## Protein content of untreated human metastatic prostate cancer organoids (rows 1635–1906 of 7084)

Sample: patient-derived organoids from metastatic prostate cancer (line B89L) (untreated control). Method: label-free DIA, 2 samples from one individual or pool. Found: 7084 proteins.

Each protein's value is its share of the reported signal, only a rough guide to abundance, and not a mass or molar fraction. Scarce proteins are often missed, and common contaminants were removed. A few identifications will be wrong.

Symbol,Description,Amount (ppm)
SYAP1,Synapse-associated protein 1,87
ETFDH,"Electron transfer flavoprotein-ubiquinone oxidoreductase, mitochondrial",86
DNAJA3,"DnaJ homolog subfamily A member 3, mitochondrial",86
OXA1L,Mitochondrial inner membrane protein OXA1L,86
FAM136A,Protein FAM136A,86
PDS5B,Sister chromatid cohesion protein PDS5 homolog B,86
NDUFB5,"NADH dehydrogenase [ubiquinone] 1 beta subcomplex subunit 5, mitochondrial",86
ADAM10,Disintegrin and metalloproteinase domain-containing protein 10,86
GUCY1A2,Guanylate cyclase soluble subunit alpha-2,86
COX7A2L,"Cytochrome c oxidase subunit 7A2-like, mitochondrial",86
ALDH1B1,"Aldehyde dehydrogenase X, mitochondrial",86
PAFAH1B2,Platelet-activating factor acetylhydrolase IB subunit alpha2,85
SLC3A2,Amino acid transporter heavy chain SLC3A2,85
RAB25,Ras-related protein Rab-25,85
HSDL2,Hydroxysteroid dehydrogenase-like protein 2,85
RABL6,Rab-like protein 6,85
SRPX2,Sushi repeat-containing protein SRPX2,85
GSTM3,Glutathione S-transferase Mu 3,85
SLK,STE20-like serine/threonine-protein kinase,85
ERGIC2,Endoplasmic reticulum-Golgi intermediate compartment protein 2,85
DUT,"Deoxyuridine 5'-triphosphate nucleotidohydrolase, mitochondrial",85
SRP68,Signal recognition particle subunit SRP68,85
SON,Protein SON,85
NAXD,ATP-dependent (S)-NAD(P)H-hydrate dehydratase,85
SARS2,"Serine--tRNA ligase, mitochondrial",85
PDE5A,"cGMP-specific 3',5'-cyclic phosphodiesterase",85
SORL1,Sortilin-related receptor,85
NAE1,NEDD8-activating enzyme E1 regulatory subunit,84
SMC1A,Structural maintenance of chromosomes protein 1A,84
PYGL,"Glycogen phosphorylase, liver form",84
EEF1E1,Eukaryotic translation elongation factor 1 epsilon-1,84
IQGAP2,Ras GTPase-activating-like protein IQGAP2,84
MRPS23,Small ribosomal subunit protein mS23,84
XRN2,5'-3' exoribonuclease 2,84
SLC25A15,Mitochondrial ornithine transporter 1,84
RHOG,Rho-related GTP-binding protein RhoG,84
NSUN2,RNA cytosine C(5)-methyltransferase NSUN2,84
UFM1,Ubiquitin-fold modifier 1,84
BUD31,Protein BUD31 homolog,83
PHKG2,"Phosphorylase b kinase gamma catalytic chain, liver/testis isoform",83
CLDN4,Claudin-4,83
AP2S1,AP-2 complex subunit sigma,83
PABPC4,Polyadenylate-binding protein 4,83
RAB33B,Ras-related protein Rab-33B,83
SLC4A4,Electrogenic sodium bicarbonate cotransporter 1,83
UBE2O,(E3-independent) E2 ubiquitin-conjugating enzyme,83
FADS2,Acyl-CoA 6-desaturase,83
NEURL4,Neuralized-like protein 4,83
ROCK1,Rho-associated protein kinase 1,83
PRAF2,PRA1 family protein 2,83
TUBB2A/TUBB2B,Tubulin beta-2A chain,83
SCAMP2,Secretory carrier-associated membrane protein 2,83
AGL,Glycogen debranching enzyme,82
PAIP1,Polyadenylate-binding protein-interacting protein 1,82
CLPP,"ATP-dependent Clp protease proteolytic subunit, mitochondrial",82
SF1,Splicing factor 1,82
HAT1,Histone acetyltransferase type B catalytic subunit,82
ENTPD5,Nucleoside diphosphate phosphatase ENTPD5,82
NDUFA7,NADH dehydrogenase [ubiquinone] 1 alpha subcomplex subunit 7,82
IRAK4,Interleukin-1 receptor-associated kinase 4,82
AFG3L2,Mitochondrial inner membrane m-AAA protease component AFG3L2,82
POFUT1,GDP-fucose protein O-fucosyltransferase 1,82
CMC2,COX assembly mitochondrial protein 2 homolog,82
TMEM181,Transmembrane protein 181,82
RUFY1,RUN and FYVE domain-containing protein 1,82
UBFD1,Ubiquitin domain-containing protein UBFD1,82
NCLN,BOS complex subunit NCLN,82
NAA15,"N-alpha-acetyltransferase 15, NatA auxiliary subunit",82
S100A13,Protein S100-A13,81
RBM8A,RNA-binding protein 8A,81
TSG101,Tumor susceptibility gene 101 protein,81
HDHD3,Haloacid dehalogenase-like hydrolase domain-containing protein 3,81
ARL6IP1,ADP-ribosylation factor-like protein 6-interacting protein 1,81
COBL,Protein cordon-bleu,81
PLXNB2,Plexin-B2,81
ACY1,Aminoacylase-1,81
MRPL17,Large ribosomal subunit protein bL17m,81
ERG28,Ergosterol biosynthetic protein 28 homolog,81
KPNA6,Importin subunit alpha-7,81
NUP88,Nuclear pore complex protein Nup88,81
TXNRD1,"Thioredoxin reductase 1, cytoplasmic",81
LHPP,Phospholysine phosphohistidine inorganic pyrophosphate phosphatase,80
CAB39,Calcium-binding protein 39,80
MAPK13,Mitogen-activated protein kinase 13,80
STING1,Stimulator of interferon genes protein,80
TBL3,Transducin beta-like protein 3,80
ALG2,"Alpha-1,3/1,6-mannosyltransferase ALG2",80
UBLCP1,Ubiquitin-like domain-containing CTD phosphatase 1,80
MYH10,Myosin-10,80
VPS26B,Vacuolar protein sorting-associated protein 26B,80
EPB41L2,Band 4.1-like protein 2,80
SNX9,Sorting nexin-9,80
PIGT,GPI-anchor transamidase component PIGT,80
GPT2,Alanine aminotransferase 2,80
SEPTIN6/SEPTIN11,Septin-6,80
ACTG2,"Actin, gamma-enteric smooth muscle",80
SRRM2,Serine/arginine repetitive matrix protein 2,80
FKBP9,Peptidyl-prolyl cis-trans isomerase FKBP9,79
SLC30A7,Zinc transporter 7,79
CYP51A1,Lanosterol 14-alpha demethylase,79
CHCHD6,MICOS complex subunit MIC25,79
MTCH1,Mitochondrial carrier homolog 1,79
DDX42,ATP-dependent RNA helicase DDX42,79
C11orf98,Uncharacterized protein C11orf98,79
PPP3CA,Protein phosphatase 3 catalytic subunit alpha,79
ABCC4,ATP-binding cassette sub-family C member 4,79
PYCR3,Pyrroline-5-carboxylate reductase 3,79
PEG10,Retrotransposon-derived protein PEG10,79
AP2A1,AP-2 complex subunit alpha-1,78
TPM3,Tropomyosin alpha-3 chain,78
OCIAD1,OCIA domain-containing protein 1,78
SH3GLB1,Endophilin-B1,78
QNG1,Queuosine 5'-phosphate N-glycosylase/hydrolase,78
SRP54,Signal recognition particle subunit SRP54,78
RRM1,Ribonucleoside-diphosphate reductase large subunit,78
INPP4B,Inositol polyphosphate 4-phosphatase type II,78
WDR7,WD repeat-containing protein 7,78
AP1G2,AP-1 complex subunit gamma-like 2,78
FLOT1,Flotillin-1,78
SART3,"Spliceosome associated factor 3, U4/U6 recycling protein",78
CHLSN,Protein cholesin,77
TJP2,Tight junction protein 2,77
SMARCD2,SWI/SNF-related matrix-associated actin-dependent regulator of chromatin subfamily D member 2,77
OGA,Protein O-GlcNAcase,77
TJP3,Tight junction protein ZO-3,77
DTYMK,Thymidylate kinase,77
LARP7,La-related protein 7,77
STT3B,Dolichyl-diphosphooligosaccharide--protein glycosyltransferase subunit STT3B,77
FUNDC2,FUN14 domain-containing protein 2,77
CHID1,Chitinase domain-containing protein 1,77
TAPBP,Tapasin,77
DNAJC8,DnaJ homolog subfamily C member 8,77
TBCB,Tubulin-folding cofactor B,77
NUP98,Nuclear pore complex protein Nup98-Nup96,76
PRCP,Lysosomal Pro-X carboxypeptidase,76
LEMD3,Inner nuclear membrane protein Man1,76
PURA,Transcriptional activator protein Pur-alpha,76
NUBP1,Cytosolic Fe-S cluster assembly factor NUBP1,76
ANKRD28,Serine/threonine-protein phosphatase 6 regulatory ankyrin repeat subunit A,76
ILKAP,Integrin-linked kinase-associated serine/threonine phosphatase 2C,76
UBA5,Ubiquitin-like modifier-activating enzyme 5,76
CSTF2,Cleavage stimulation factor subunit 2,76
RBM4,RNA-binding protein 4,76
CTSZ,Cathepsin Z,76
ARFIP2,Arfaptin-2,76
TMEM256,Transmembrane protein 256,76
GALT,Galactose-1-phosphate uridylyltransferase,76
EGLN1,Egl nine homolog 1,76
DR1,Protein Dr1,76
MSH6,DNA mismatch repair protein Msh6,76
SF3B6,Splicing factor 3B subunit 6,76
FLYWCH2,FLYWCH family member 2,75
LIMS1,LIM and senescent cell antigen-like-containing domain protein 1,75
TOMM20,Mitochondrial import receptor subunit TOM20 homolog,75
CDC5L,Cell division cycle 5-like protein,75
NEDD4L,E3 ubiquitin-protein ligase NEDD4-like,75
CYRIA/CYRIB,CYFIP-related Rac1 interactor A,75
WDTC1,WD and tetratricopeptide repeats protein 1,75
OXSR1,Serine/threonine-protein kinase OSR1,75
NHLRC2,NHL repeat-containing protein 2,75
POLR1A,DNA-directed RNA polymerase I subunit RPA1,75
PAFAH1B1,Platelet-activating factor acetylhydrolase IB subunit beta,75
SNRPB2,U2 small nuclear ribonucleoprotein B'',75
RBM47,RNA-binding protein 47,75
PSAP,Prosaposin,75
NDUFA6,NADH dehydrogenase [ubiquinone] 1 alpha subcomplex subunit 6,75
USP16,Ubiquitin carboxyl-terminal hydrolase 16,75
UFL1,E3 UFM1-protein ligase 1,74
SAP18,Histone deacetylase complex subunit SAP18,74
COPS5,COP9 signalosome complex subunit 5,74
PDLIM5,PDZ and LIM domain protein 5,74
PCBD1,Pterin-4-alpha-carbinolamine dehydratase,74
NAXE,NAD(P)H-hydrate epimerase,74
ARMT1,Damage-control phosphatase ARMT1,74
RAD51,DNA repair protein RAD51 homolog 1,74
LSM14A,Protein LSM14 homolog A,74
TRIM33,E3 ubiquitin-protein ligase TRIM33,74
BDH1,"D-beta-hydroxybutyrate dehydrogenase, mitochondrial",73
XPNPEP1,Xaa-Pro aminopeptidase 1,73
SRSF10,Serine/arginine-rich splicing factor 10,73
RHOT2,Mitochondrial Rho GTPase 2,73
RAB22A,Ras-related protein Rab-22A,73
FAM107B,Protein FAM107B,73
CNOT1,CCR4-NOT transcription complex subunit 1,73
MBOAT7,Membrane-bound acylglycerophosphatidylinositol O-acyltransferase MBOAT7,73
SF3A3,Splicing factor 3A subunit 3,73
PAK4,Serine/threonine-protein kinase PAK 4,73
CORO1C,Coronin-1C,73
SLC67A1,Solute carrier family 67 member A1,72
NAA10,N-alpha-acetyltransferase 10,72
CDK5RAP2,CDK5 regulatory subunit-associated protein 2,72
NT5C2,Cytosolic purine 5'-nucleotidase,72
STX5,Syntaxin-5,72
RAD21,Double-strand-break repair protein rad21 homolog,72
U2SURP,U2 snRNP-associated SURP motif-containing protein,72
STXBP2,Syntaxin-binding protein 2,72
STXBP6,Syntaxin-binding protein 6,72
PPP5C,Serine/threonine-protein phosphatase 5,72
NDUFS7,"NADH dehydrogenase [ubiquinone] iron-sulfur protein 7, mitochondrial",72
SRSF5,Serine/arginine-rich splicing factor 5,72
UMPS,Uridine 5'-monophosphate synthase,72
BCAR1,Breast cancer anti-estrogen resistance protein 1,72
MRPL45,Large ribosomal subunit protein mL45,72
KCT2,Keratinocyte-associated transmembrane protein 2,72
HERC4,Probable E3 ubiquitin-protein ligase HERC4,72
KDM1A,Lysine-specific histone demethylase 1A,72
RSL1D1,Ribosomal L1 domain-containing protein 1,72
CNN2,Calponin-2,71
SRP72,Signal recognition particle subunit SRP72,71
NOP10,H/ACA ribonucleoprotein complex subunit 3,71
CTBS,Di-N-acetylchitobiase,71
NAPRT,Nicotinate phosphoribosyltransferase,71
PEPD,Xaa-Pro dipeptidase,71
MEPCE,7SK snRNA methylphosphate capping enzyme,71
GALK2,N-acetylgalactosamine kinase,71
COLGALT1,Procollagen galactosyltransferase 1,71
KIAA2013,Uncharacterized protein KIAA2013,71
MYO5C,Unconventional myosin-Vc,71
RAB3D,Ras-related protein Rab-3D,71
RELA,Transcription factor p65,71
NCOA5,Nuclear receptor coactivator 5,71
LETM1,Mitochondrial proton/calcium exchanger protein,71
RUSF1,RUS family member 1,71
GLA,Alpha-galactosidase A,71
CXADR,Coxsackievirus and adenovirus receptor,71
WASF2,Actin-binding protein WASF2,71
MTAP,S-methyl-5'-thioadenosine phosphorylase,71
DCUN1D1,DCN1-like protein 1,71
GRB2,Growth factor receptor-bound protein 2,71
MRE11,Double-strand break repair protein MRE11,71
GAPVD1,GTPase-activating protein and VPS9 domain-containing protein 1,71
ADPRS,ADP-ribosylhydrolase ARH3,71
TTN,Titin,71
EPS8,Epidermal growth factor receptor kinase substrate 8,70
NCBP1,Nuclear cap-binding protein subunit 1,70
MARK2,Serine/threonine-protein kinase MARK2,70
EXOC5,Exocyst complex component 5,70
CAMK2D,Calcium/calmodulin-dependent protein kinase type II subunit delta,70
SRPRB,Signal recognition particle receptor subunit beta,70
DNAJC7,DnaJ homolog subfamily C member 7,70
HGS,Hepatocyte growth factor-regulated tyrosine kinase substrate,70
NUDCD3,NudC domain-containing protein 3,70
ADSL,Adenylosuccinate lyase,70
RAD50,DNA repair protein RAD50,70
NRBP1,Nuclear receptor-binding protein,70
BOLA2,BolA-like protein 2,70
VPS28,Vacuolar protein sorting-associated protein 28 homolog,70
NUCB1,Nucleobindin-1,70
MRPL39,Large ribosomal subunit protein mL39,69
PRPF6,Pre-mRNA-processing factor 6,69
HDAC1,Histone deacetylase 1,69
CHCHD5,Coiled-coil-helix-coiled-coil-helix domain-containing protein 5,69
STK24,Serine/threonine-protein kinase 24,69
MAN2B1,Lysosomal alpha-mannosidase,69
EMC2,ER membrane protein complex subunit 2,69
PM20D2,Xaa-Arg dipeptidase,69
NPNT,Nephronectin,69
DYNLRB1,Dynein light chain roadblock-type 1,69
HMGA1,High mobility group protein HMG-I/HMG-Y,69
PARP10,Protein mono-ADP-ribosyltransferase PARP10,69
METTL14,N(6)-adenosine-methyltransferase non-catalytic subunit METTL14,69
ANK3,Ankyrin-3,69
FLAD1,FAD synthase,69
IER3IP1,Immediate early response 3-interacting protein 1,69
ATAD1,Outer mitochondrial transmembrane helix translocase,69
GOLM2,Protein GOLM2,69
SAFB,Scaffold attachment factor B1,69
ALG1,Chitobiosyldiphosphodolichol beta-mannosyltransferase,69
YAP1,Transcriptional coactivator YAP1,69
NME4,"Nucleoside diphosphate kinase, mitochondrial",69
COA3,"Cytochrome c oxidase assembly factor 3 homolog, mitochondrial",69
NUP133,Nuclear pore complex protein Nup133,68